Small molecules in whole kidneys of control male mice from a Pkd1 polycystic kidney disease model study

Whole kidneys were taken from male control mice in a study of a mouse model of autosomal dominant polycystic kidney disease (ADPKD), in which the Pkd1 gene encoding polycystin-1 is conditionally inactivated by Cre recombinase. These controls did not have Pkd1 inactivated. Tissue extracts were chemically derivatized and analysed by gas chromatography–time-of-flight mass spectrometry, which mainly captures small polar metabolites such as amino acids, organic acids, sugars, sugar alcohols and free fatty acids and sterols.

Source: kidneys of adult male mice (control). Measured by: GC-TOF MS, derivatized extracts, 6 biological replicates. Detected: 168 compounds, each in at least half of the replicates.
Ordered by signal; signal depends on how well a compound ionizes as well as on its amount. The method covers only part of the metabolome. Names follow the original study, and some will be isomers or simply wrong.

metabolite	detected_in
Glycine	6/6
Cholesterol	6/6
myo-Inositol	6/6
Alanine	6/6
Urea	6/6
Phosphate	6/6
Glutamic acid	6/6
Lactic acid	6/6
Pyroglutamic acid	6/6
Aspartic acid	6/6
Leucine	6/6
Stearic acid	6/6
Inosine	6/6
Valine	6/6
Hypoxanthine	6/6
Cysteine	6/6
Serine	6/6
Ethanolamine	6/6
Proline	6/6
Tyrosine	6/6
Glucose	6/6
Taurine	6/6
Creatinine	6/6
Glycerol 3-phosphate	6/6
Glycerol	6/6
Isoleucine	6/6
Nicotinamide	6/6
Pyrophosphate	6/6
Threonine	6/6
Citric acid	6/6
Hexitol	6/6
Aminomalonic acid	6/6
Palmitic acid	6/6
Phenylalanine	6/6
AMP	6/6
CMP	6/6
Cystine	6/6
Methionine	6/6
Glutamine	6/6
Uracil	6/6
Sorbitol	6/6
Xylitol	6/6
Hexuronic acid	6/6
Tryptophan	6/6
Lysine	6/6
Ribitol	6/6
Asparagine	6/6
Ornithine	6/6
Phosphoethanolamine	6/6
Myristic acid	6/6
Xanthine	6/6
Pelargonic acid	6/6
Cholestanol	6/6
Mannose	6/6
Uridine	6/6
Pyruvic acid	6/6
Inosine monophosphate	6/6
Phenylethylamine	6/6
Dehydroascorbic acid	6/6
Sulfuric acid	6/6
1,5-Anhydroglucitol	6/6
Arachidonic acid	6/6
Hydroxycarbamic acid	6/6
Succinic acid	6/6
Lauric acid	6/6
Fumaric acid	6/6
Adenosine	6/6
UDP-glucuronic acid	6/6
Phenol	6/6
Histidine	6/6
Glycerol 2-phosphate	6/6
Threonic acid	6/6
Pentadecanoic acid	6/6
Phenaceturic acid	6/6
Heptadecanoic acid	6/6
Arachidic acid	6/6
Glycolic acid	6/6
Malic acid	6/6
Ribose	6/6
Fructose	6/6
Pseudouridine	6/6
N-Methylalanine	6/6
Allantoic acid	6/6
2-Deoxytetronic acid	6/6
Guanosine	6/6
Ala-Ala	6/6
Xylose	6/6
beta-Alanine	6/6
2-Oxobutanoic acid	6/6
5'-Methylthioadenosine	6/6
Spermidine	6/6
Linoleic acid	6/6
1,3-Propanediol	6/6
MG 18:1	6/6
Lyxitol	6/6
Palmitoleic acid	6/6
2-Aminoadipic acid	6/6
Citrulline	6/6
Fucose	6/6
Galactinol	6/6
Fructose 1-phosphate	6/6
Octanol	6/6
UDP-N-acetylglucosamine	6/6
Isothreonic acid	6/6
Putrescine	6/6
3-Phosphoglyceric acid	6/6
Uric acid	6/6
Ribonic acid	6/6
N-Acetylhexosamine	6/6
Oleic acid	6/6
6-Phosphogluconic acid	6/6
Docosahexaenoic acid	6/6
3,6-Anhydrogalactose	6/6
Erythritol	6/6
3-Aminoisobutyric acid	6/6
Glycerol 3-galactoside	6/6
N-Acetylputrescine	6/6
3-Hydroxybutyric acid	6/6
Phosphoenolpyruvic acid	6/6
MG 18:0	6/6
1-Methylinosine	6/6
Fructose 6-phosphate	6/6
Aconitic acid	6/6
2,5-Dihydroxypyrazine	6/6
N-Acetylglutamic acid	6/6
Glyceric acid	6/6
Inositol 4-phosphate	6/6
Hexonic acid	6/6
beta-Sitosterol	6/6
Parabanic acid	6/6
N-Acetylglycine	6/6
Indoxyl sulfate	6/6
Oxalic acid	6/6
Homoserine	6/6
UMP	6/6
5-Methoxytryptamine	6/6
2-Hydroxyglutaric acid	6/6
Glucaric acid	6/6
Lactamide	6/6
Glucose 6-phosphate	6/6
Octadecanol	6/6
Raffinose	6/6
Xylulose	6/6
N-Acetylgalactosamine	6/6
Capric acid	6/6
p-Tolyl glucuronide	6/6
alpha-Tocopherol	6/6
Bisphosphoglyceric acid	6/6
Enolpyruvic acid	6/6
2-Pyrrolidinone	6/6
Azelaic acid	6/6
Threitol	6/6
3-(3-Hydroxyphenyl)propionic acid	6/6
Pantothenic acid	6/6
Maltose	6/6
Hippuric acid	6/6
Galactonic acid	6/6
Orotic acid	5/6
Pinitol	6/6
Furoylglycine	6/6
Sucrose	6/6
Glutaric acid	6/6
Xanthurenic acid	6/6
1-Methyladenosine	6/6
4-Hydroxyphenylacetic acid	6/6
Gentiobiose	6/6
4-Hydroxyhippuric acid	6/6
Mucic acid	6/6

Small amino acids (glycine, alanine, glutamic acid) sit near the top alongside myo-inositol and urea, which the kidney medulla accumulates as osmolytes and in concentrating urine. Whole kidney also contains blood and urine, so some signals, such as urea and creatinine, partly reflect these fluids. Several low-ranked plant sugars and sugar alcohols, such as raffinose and pinitol, most likely come from the diet.